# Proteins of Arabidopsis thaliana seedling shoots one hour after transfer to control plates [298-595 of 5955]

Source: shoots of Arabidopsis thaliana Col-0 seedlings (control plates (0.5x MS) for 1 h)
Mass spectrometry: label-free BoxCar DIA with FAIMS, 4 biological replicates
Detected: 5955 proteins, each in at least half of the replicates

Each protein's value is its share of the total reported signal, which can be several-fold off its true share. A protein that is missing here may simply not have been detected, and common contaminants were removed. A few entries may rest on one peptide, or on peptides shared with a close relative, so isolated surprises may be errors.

Glutamate-1-semialdehyde 2,1-aminomutase 2, chloroplastic (GSA2): 0.047%; Thioredoxin H3 (TRX3): 0.047%; Ferredoxin-thioredoxin reductase subunit A2, chloroplastic (FTRA2): 0.047%; Protein POST-ILLUMINATION CHLOROPHYLL FLUORESCENCE INCREASE, chloroplastic (PIFI): 0.046%; Superoxide dismutase [Fe] 1, chloroplastic (FSD1): 0.046%; Formate--tetrahydrofolate ligase (THFS): 0.046%; 1-aminocyclopropane-1-carboxylate oxidase 2 (ACO2): 0.046%; NADPH-dependent alkenal/one oxidoreductase, chloroplastic (AOR): 0.046%; Probable plastid-lipid-associated protein 13, chloroplastic (PAP13): 0.046%; Heat shock protein 90-5, chloroplastic (HSP90-5): 0.046%; Asparagine synthetase [glutamine-hydrolyzing] 2 (ASN2): 0.045%; Glyceraldehyde-3-phosphate dehydrogenase GAPC1, cytosolic (GAPC1): 0.045%; Proteasome subunit beta type-6 (PBA1): 0.045%; Disease resistance protein (TIR-NBS-LRR class) family (AT5G45210): 0.044%; MLP-like protein 43 (MLP43): 0.044%; ATP-dependent zinc metalloprotease FTSH 5, chloroplastic (FTSH5): 0.044%; Probable phosphoglucomutase, cytoplasmic 1 (At1g23190): 0.044%; Proteasome subunit alpha type-7-A (PAD1): 0.044%; Enoyl-[acyl-carrier-protein] reductase [NADH], chloroplastic (MOD1): 0.044%; Large ribosomal subunit protein uL4z (RPL4A): 0.044%; Thylakoid lumenal 15 kDa protein 1, chloroplastic (At2g44920): 0.044%; Small ribosomal subunit protein uS9c (RPS9): 0.043%; Dihydroxy-acid dehydratase, chloroplastic (DHAD): 0.043%; Small ribosomal subunit protein uS5z (RPS2A/RPS2B): 0.043%.
EP1-like glycoprotein 3 (At1g78850): 0.043%; Calreticulin-1 (CRT1): 0.043%; PLAT domain-containing protein 1 (PLAT1): 0.043%; Protein MET1, chloroplastic (MET1): 0.043%; Probable 2,3-bisphosphoglycerate-independent phosphoglycerate mutase 2 (PGM2): 0.043%; Serine/threonine-protein phosphatase 2A 65 kDa regulatory subunit A alpha isoform (PP2AA1): 0.043%; Triosephosphate isomerase, cytosolic (CTIMC): 0.042%; Uncharacterized protein At3g61260 (At3g61260): 0.042%; glycine-rich protein (At1g66820): 0.042%; Peptidyl-prolyl cis-trans isomerase CYP19-1 (CYP19-1): 0.042%; elongation factor P (EF-P) family protein (At3g08740): 0.041%; Non-classical arabinogalactan protein 31 (AGP31): 0.041%; Thylakoid lumenal 16.5 kDa protein, chloroplastic (At4g02530): 0.041%; D-glycerate 3-kinase, chloroplastic (GLYK): 0.041%; Nucleoside diphosphate kinase III, chloroplastic/mitochondrial (NDPK3): 0.041%; RNA-binding (RRM/RBD/RNP motifs) family protein (At2g35410): 0.04%; Adenosine kinase 1 (ADK1): 0.04%; Pyridoxal 5'-phosphate synthase subunit PDX1.1 (PDX11): 0.04%; PYK10-binding protein 1 (PBP1): 0.04%; Actin-7 (ACT7): 0.04%; Peptidyl-prolyl cis-trans isomerase CYP18-4 (CYP18-4): 0.04%; Protein TIC 55, chloroplastic (TIC55): 0.04%; Serine hydroxymethyltransferase 4 (SHM4): 0.04%; Vacuolar protein sorting-associated protein 26 (AT1G48550.1): 0.04%.
CBBY-like protein (CBBY): 0.04%; Probable N-acetyl-gamma-glutamyl-phosphate reductase, chloroplastic (At2g19940): 0.039%; V-type proton ATPase subunit H (VHA-H): 0.039%; Fructose-bisphosphate aldolase 2, chloroplastic (FBA2): 0.039%; Probable ribose-5-phosphate isomerase 3, chloroplastic (RPI3): 0.038%; Outer envelope pore protein 16-3, chloroplastic/mitochondrial (OEP163): 0.038%; Aspartic proteinase A1 (APA1): 0.038%; Magnesium-protoporphyrin IX monomethyl ester [oxidative] cyclase, chloroplastic (CRD1): 0.038%; Chloroplast stem-loop binding protein of 41 kDa a, chloroplastic (CSP41A): 0.038%; Ras-related protein RABG3e (RABG3E): 0.038%; 3-ketoacyl-CoA thiolase 2, peroxisomal (PED1): 0.038%; Dihydrolipoyllysine-residue acetyltransferase component 2 of pyruvate dehydrogenase complex, mitochondrial (At3g13930): 0.038%; Large ribosomal subunit protein uL18c (RPL18): 0.037%; exocyst subunit exo70 family protein H7 (AT5G59730): 0.037%; Phenylalanine ammonia-lyase 1 (PAL1): 0.037%; Oxalate--CoA ligase (AAE3): 0.037%; Large ribosomal subunit protein uL3z (ARP1): 0.037%; Fasciclin-like arabinogalactan protein 7 (FLA7): 0.037%; RNA-binding protein CP29B, chloroplastic (CP29B): 0.037%; Serine hydroxymethyltransferase 1, mitochondrial (SHM1): 0.037%; TRAF-like family protein (AT5G26280): 0.037%; Beta carbonic anhydrase 4 (BCA4): 0.037%; NAD(P)H-quinone oxidoreductase subunit H, chloroplastic (ndhH): 0.037%; Large ribosomal subunit protein uL6c (RPL6): 0.037%.
Ferredoxin--nitrite reductase, chloroplastic (NIR1): 0.037%; ATPase 1, plasma membrane-type (AHA1): 0.037%; Glyoxylate/hydroxypyruvate reductase A HPR2 (HPR2): 0.037%; Coatomer subunit gamma (At4g34450): 0.037%; LL-diaminopimelate aminotransferase, chloroplastic (DAP): 0.037%; Small ribosomal subunit protein uS19c (rps19): 0.036%; Large ribosomal subunit protein eL6x (RPL6C/RPL6B): 0.036%; Bifunctional protein FolD 2 (FOLD2): 0.036%; Thiohydroximate-O-sulfate sulfur/sulfate-lyase (nitrile-forming) NSP1 (NSP1): 0.036%; Bifunctional L-3-cyanoalanine synthase/cysteine synthase C1, mitochondrial (CYSC1): 0.036%; T-complex protein 1 subunit zeta 1 (CCT6A): 0.036%; Protein MAINTENANCE OF PSII UNDER HIGH LIGHT 1 (MPH1): 0.036%; Small ribosomal subunit protein uS17z (RPS11A): 0.036%; Probable glutathione peroxidase 2 (GPX2): 0.036%; Glutathione S-transferase L2, chloroplastic (GSTL2): 0.036%; plasma membrane fusion protein (At5g42765): 0.036%; Lipoxygenase 2, chloroplastic (LOX2): 0.036%; Fructose-1,6-bisphosphatase 1, chloroplastic (CFBP1): 0.036%; Guanosine nucleotide diphosphate dissociation inhibitor 2 (GDI2): 0.036%; Large ribosomal subunit protein bL17c (RPL17): 0.036%; Glucose-6-phosphate isomerase, cytosolic (PGIC): 0.036%; Heat shock protein 90-3 (HSP90-3): 0.036%; Translation initiation factor IF3-2, chloroplastic (IF3-2): 0.036%; GDSL esterase/lipase At4g30140 (At4g30140): 0.035%.
Ferredoxin--NADP reductase, leaf isozyme 1, chloroplastic (LFNR1): 0.035%; Auxin-induced in root cultures protein 12 (AIR12): 0.035%; Probable plastid-lipid-associated protein 8, chloroplastic (PAP8): 0.035%; Plastidial pyruvate kinase 1, chloroplastic (PKP1): 0.035%; Large ribosomal subunit protein uL2cz/uL2cy (rpl2-A): 0.035%; plant/protein (At3g15630): 0.035%; Carbamoyl phosphate synthase arginine-specific large chain, chloroplastic (CARB): 0.034%; Small ribosomal subunit protein eS10y (RPS10B): 0.034%; Lactoylglutathione lyase (At1g08110): 0.034%; Guanosine nucleotide diphosphate dissociation inhibitor 1 (GDI1): 0.034%; Photosystem II D2 protein (psbD): 0.034%; Tripeptidyl-peptidase 2 (TPP2): 0.034%; Small ribosomal subunit protein uS15c (rps15): 0.034%; DEAD-box ATP-dependent RNA helicase 37 (RH37): 0.034%; Large ribosomal subunit protein uL15c (RPL15): 0.034%; Large ribosomal subunit protein P2y (RPP2B): 0.034%; Glucose-1-phosphate adenylyltransferase small subunit, chloroplastic (APS1): 0.033%; Glycine dehydrogenase (decarboxylating) 2, mitochondrial (GLDP2): 0.033%; Long chain acyl-CoA synthetase 4 (LACS4): 0.033%; transcriptional activator (DUF662) (At3g52920): 0.033%; eukaryotic translation initiation factor 2 (eIF-2) family protein (AT1G76720): 0.033%; Chaperone protein ClpC1, chloroplastic (CLPC1): 0.033%; Small ribosomal subunit protein bS20c (RPS20): 0.033%; Cell division control protein 48 homolog A (CDC48A): 0.033%.
Tubulin alpha-1 chain (TUBA1): 0.033%; Glutathione S-transferase U20 (GSTU20): 0.033%; Profilin-1 (PRF1): 0.033%; Uncharacterized oxidoreductase At1g06690, chloroplastic (At1g06690): 0.033%; L-ascorbate peroxidase S, chloroplastic/mitochondrial (APXS): 0.033%; Ribonuclease TUDOR 2 (TSN2): 0.033%; Glutathione S-transferase L3 (GSTL3): 0.033%; Protein TIC110, chloroplastic (TIC110): 0.032%; Fe-S cluster assembly factor HCF101, chloroplastic (HCF101): 0.032%; Plastid-lipid-associated protein 6, chloroplastic (PAP6): 0.032%; tubulin alpha-3 (AT5G19770.1): 0.032%; Acyl carrier protein 4, chloroplastic (ACP4): 0.032%; Protein HHL1, chloroplastic (HHL1): 0.032%; Violaxanthin de-epoxidase, chloroplastic (VDE1): 0.032%; Presequence protease 1, chloroplastic/mitochondrial (PREP1): 0.032%; Large ribosomal subunit protein uL11y (RPL12B): 0.032%; Beta-D-xylosidase 1 (BXL1): 0.032%; 2-methyl-6-phytyl-1,4-hydroquinone methyltransferase, chloroplastic (VTE3): 0.032%; Cytochrome b6-f complex subunit 4 (petD): 0.032%; Large ribosomal subunit protein uL1c (RPL1): 0.032%; Dihydrolipoyl dehydrogenase 1, mitochondrial (LPD1): 0.032%; Phosphoenolpyruvate carboxylase 2 (PPC2): 0.032%; Monocopper oxidase-like protein SKU5 (SKU5): 0.032%; NADPH:quinone oxidoreductase (NQR): 0.032%.
P-loop nucleoside triphosphate hydrolase superfamily protein (At5g37165): 0.031%; Small ribosomal subunit protein eS7y (RPS7B): 0.031%; HR-like lesion-inducing protein-like protein (AT4G14420.1): 0.031%; Polyketide cyclase/dehydrase and lipid transport superfamily protein (At4g23680): 0.031%; Small ribosomal subunit protein eS27z (RPS27A/RPS27B): 0.031%; Acetylornithine aminotransferase, chloroplastic/mitochondrial (WIN1): 0.031%; NADP-dependent malic enzyme 2 (NADP-ME2): 0.031%; Aldehyde dehydrogenase family 7 member B4 (ALDH7B4): 0.031%; Assimilatory sulfite reductase (ferredoxin), chloroplastic (SIR): 0.031%; ATP synthase protein MI25 (ATP4): 0.03%; Nitrogen regulatory protein P-II homolog (GLB1): 0.03%; 26S proteasome regulatory subunit 7 homolog A (RPT1A): 0.03%; Peptidyl-prolyl cis-trans isomerase CYP19-2 (CYP19-2): 0.03%; Cysteine synthase, mitochondrial (OASC): 0.03%; Small ribosomal subunit protein eS28x (RPS28C): 0.03%; MLP-like protein 34 (MLP34): 0.03%; Non-specific lipid-transfer protein 1 (LTP1): 0.03%; Probable plastid-lipid-associated protein 12, chloroplastic (PAP12): 0.03%; 3-isopropylmalate dehydrogenase 1, chloroplastic (IMDH1): 0.03%; Uroporphyrinogen decarboxylase 2, chloroplastic (HEME2): 0.03%; TRIGALACTOSYLDIACYLGLYCEROL-like protein (At2g44640): 0.03%; UDP-glycosyltransferase 75B1 (UGT75B1): 0.03%; RNA polymerase I-associated factor PAF67 (AT5G25754): 0.029%; Large ribosomal subunit protein uL16z (RPL10A): 0.029%.
Probable voltage-gated potassium channel subunit beta (KAB1): 0.029%; Arginine--tRNA ligase, chloroplastic/mitochondrial (EMB1027): 0.029%; Large ribosomal subunit protein uL29y (RPL35B): 0.029%; acclimation of photosynthesis to environment (At5g38660): 0.029%; Pyruvate, phosphate dikinase 1, chloroplastic (PPDK): 0.029%; Amidophosphoribosyltransferase 2, chloroplastic (ASE2): 0.029%; Pectinesterase/pectinesterase inhibitor 3 (PME3): 0.029%; Gamma-glutamyl peptidase 1 (GGP1): 0.029%; Probable plastid-lipid-associated protein 4, chloroplastic (PAP4): 0.029%; Proteasome subunit alpha type-6-B (PAA2): 0.029%; MD-2-related lipid recognition domain-containing protein (AT3G44100.1): 0.028%; Protein DJ-1 homolog B (DJ1B): 0.028%; Protein STICHEL-like 4 (At5g45720): 0.028%; Malate dehydrogenase [NADP], chloroplastic (At5g58330): 0.028%; Peptidyl-tRNA hydrolase, chloroplastic (At1g18440): 0.028%; ABC transporter F family member 4 (ABCF4): 0.028%; Leucine aminopeptidase 1 (LAP1): 0.028%; Jacalin-related lectin 11 (JAL11): 0.028%; GDSL esterase/lipase 22 (GLL22): 0.028%; Syntaxin-71 (SYP71): 0.028%; Glutamate dehydrogenase 1 (GDH1): 0.027%; Uncharacterized protein At5g02240 (At5g02240): 0.027%; Histone H1.2 (At2g30620): 0.027%; Co-chaperone protein p23-1 (P23-1): 0.027%.
Heat shock 70 kDa protein 10, mitochondrial (HSP70-10): 0.027%; Large ribosomal subunit protein uL30y (RPL7B): 0.027%; Patellin-3 (PATL3): 0.027%; Large ribosomal subunit protein eL37z (RPL37A/RPL37B/RPL37C): 0.027%; Acetyl-CoA acetyltransferase 2 (ACCT2): 0.027%; Probable elongation factor 1-gamma 2 (At1g57720): 0.027%; T-complex protein 1 subunit alpha (CCT1): 0.027%; Phosphoribulokinase, chloroplastic (At1g32060): 0.027%; TRAF-like family protein (At1g58270): 0.027%; Photosystem I iron-sulfur center (psaC): 0.027%; RNA-binding protein CP31B, chloroplastic (CP31B): 0.027%; EP1-like glycoprotein 2 (At1g78830): 0.026%; Importin subunit alpha-2 (IMPA2): 0.026%; Pyruvate dehydrogenase E1 component subunit beta-1, mitochondrial (PDH2): 0.026%; Glutathione S-transferase F2 (GSTF2): 0.026%; triacylglycerol lipase-like 1 (AT1G45201.1): 0.026%; Nitrilase 3 (NIT3): 0.026%; Expansin-A1 (EXPA1): 0.026%; NADPH-dependent thioredoxin reductase 3 (NTRC): 0.026%; Alanine--tRNA ligase (ALATS): 0.026%; Polyadenylate-binding protein 2 (PAB2): 0.026%; Uncharacterized protein At4g13200, chloroplastic (At4g13200): 0.026%; Translocon-associated protein subunit alpha (At2g21160): 0.026%; Large ribosomal subunit protein uL23cz/uL23cy (rpl23-A): 0.026%.
Small ribosomal subunit protein eS10x (RPS10C): 0.026%; NAD(P)-linked oxidoreductase superfamily protein (At1g04420): 0.026%; Rhodanese-like domain-containing protein 9, chloroplastic (STR9): 0.026%; Large ribosomal subunit protein uL13z (RPL13AA): 0.026%; Ribose-phosphate pyrophosphokinase 4 (PRS4): 0.026%; Beta-D-glucopyranosyl abscisate beta-glucosidase (BGLU18): 0.025%; Ferredoxin--NADP reductase, leaf isozyme 2, chloroplastic (LFNR2): 0.025%; Rhodanese-like domain-containing protein 4, chloroplastic (STR4): 0.025%; ribosomal RNA small subunit methyltransferase G (AT2G45990): 0.025%; Xylose isomerase (XYLA): 0.025%; Small ribosomal subunit protein uS7z (RPS5A): 0.025%; 29 kDa ribonucleoprotein, chloroplastic (CP29A): 0.025%; Fasciclin-like arabinogalactan protein 10 (FLA10): 0.025%; Probable plastid-lipid-associated protein 1, chloroplastic (PAP1): 0.025%; VAMP-like protein YKT61 (YKT61): 0.025%; Protoporphyrinogen oxidase 1, chloroplastic (PPOX1): 0.025%; Small ribosomal subunit protein uS17x (RPS11C): 0.025%; Small ribosomal subunit protein uS19x (RPS15D): 0.025%; Protein YCF54, chloroplastic (YCF54): 0.025%; ADP-glucose pyrophosphorylase family protein (AT1G74910.1): 0.025%; Protein CURVATURE THYLAKOID 1B, chloroplastic (CURT1B): 0.025%; Peptidyl-prolyl cis-trans isomerase CYP19-4 (CYP19-4): 0.025%; alpha/beta-Hydrolases superfamily protein (At1g52510): 0.025%; Aldolase-type TIM barrel family protein (AT5G13420.1): 0.025%.
Glucose-6-phosphate isomerase 1, chloroplastic (PGI1): 0.025%; Small ribosomal subunit protein uS2c (rps2): 0.024%; NAD(P)-linked oxidoreductase superfamily protein (At1g14345): 0.024%; Probable xyloglucan endotransglucosylase/hydrolase protein 7 (XTH7): 0.024%; ATP-dependent Clp protease proteolytic subunit-related protein 2, chloroplastic (CLPR2): 0.024%; Fasciclin-like arabinogalactan protein 8 (FLA8): 0.024%; UDP-glucose 6-dehydrogenase 3 (UGD3): 0.024%; Calcium-dependent lipid-binding protein (CLB): 0.024%; Delta(24)-sterol reductase (DIM): 0.024%; Mitochondrial carnitine/acylcarnitine carrier-like protein (BOU): 0.024%; ACT domain-containing protein ACR11 (ACR11): 0.024%; Protein SUPPRESSOR OF QUENCHING 1, chloroplastic (SOQ1): 0.024%; ATP synthase subunit a, chloroplastic (atpI): 0.024%; Protein THYLAKOID FORMATION 1, chloroplastic (THF1): 0.024%; Eukaryotic translation initiation factor 3 subunit B (TIF3B1): 0.024%; Serine/threonine-protein phosphatase 2A 65 kDa regulatory subunit A gamma isoform (PP2AA3): 0.024%; Rieske (2Fe-2S) domain-containing protein (At1g71500): 0.024%; Probable mitochondrial-processing peptidase subunit alpha-1, mitochondrial (MPPalpha1): 0.024%; RNA-binding (RRM/RBD/RNP motifs) family protein (AT1G01080): 0.024%; Photosystem I reaction center subunit XI, chloroplastic (PSAL): 0.024%; 26S proteasome non-ATPase regulatory subunit 13 homolog A (RPN9A): 0.024%; Glutathione S-transferase family protein (At4g19880): 0.024%; 3-oxoacyl-[acyl-carrier-protein] synthase I, chloroplastic (KAS1): 0.024%; 1-deoxy-D-xylulose 5-phosphate reductoisomerase, chloroplastic (DXR): 0.024%.
Pyrophosphate--fructose 6-phosphate 1-phosphotransferase subunit alpha 1 (PFP-ALPHA1): 0.024%; Receptor like protein 26 (RLP26): 0.024%, seen in 3 of 4; TRAF-like family protein (AT3G20370): 0.024%; Carboxyvinyl-carboxyphosphonate phosphorylmutase, chloroplastic (At1g77060): 0.024%, seen in 3 of 4; rubredoxin family protein (AT5G17170.1): 0.023%; Protease Do-like 4, mitochondrial (DEGP4): 0.023%; Red chlorophyll catabolite reductase, chloroplastic (RCCR): 0.023%; Small ribosomal subunit protein eS24y (RPS24B): 0.023%; Cinnamyl alcohol dehydrogenase 7 (CAD7): 0.023%; 6-phosphogluconolactonase 3, chloroplastic (PGL3): 0.023%; Monodehydroascorbate reductase 2 (MDAR2): 0.023%; Early nodulin-like protein 14 (ENODL14): 0.023%; ADP,ATP carrier protein 3, mitochondrial (AAC3): 0.023%; BTB/POZ domain-containing protein At1g67900 (At1g67900): 0.023%; Coatomer subunit beta'-2 (At1g52360): 0.023%; actin 1 (AT2G37620.1): 0.023%; Glutathione S-transferase U5 (GSTU5): 0.023%; Small ribosomal subunit protein uS11z (RPS14A): 0.023%; Glutamate receptor 3.7 (GLR3.7): 0.023%; Phosphoethanolamine N-methyltransferase 2 (NMT2): 0.023%; UTP--glucose-1-phosphate uridylyltransferase 2 (UGP2): 0.023%; Trans-cinnamate 4-monooxygenase (CYP73A5): 0.023%; Aldolase superfamily protein (AT1G12230): 0.023%; UDP-D-apiose/UDP-D-xylose synthase 2 (AXS2): 0.023%.
Heme oxygenase 1, chloroplastic (HO1): 0.023%; Probable sugar phosphate/phosphate translocator At1g48230 (At1g48230): 0.023%; Large ribosomal subunit protein bL35c (RPL35): 0.022%; ABC transporter G family member 36 (ABCG36): 0.022%; Protein TIC 214 (TIC214): 0.022%; Dihydrolipoyllysine-residue acetyltransferase component 4 of pyruvate dehydrogenase complex, chloroplastic (LTA2): 0.022%; Protochlorophyllide reductase C, chloroplastic (PORC): 0.022%; Large ribosomal subunit protein P1w (RPP1A): 0.022%; Malate dehydrogenase 1, mitochondrial (At1g53240): 0.022%; Uroporphyrinogen decarboxylase 1, chloroplastic (HEME1): 0.022%.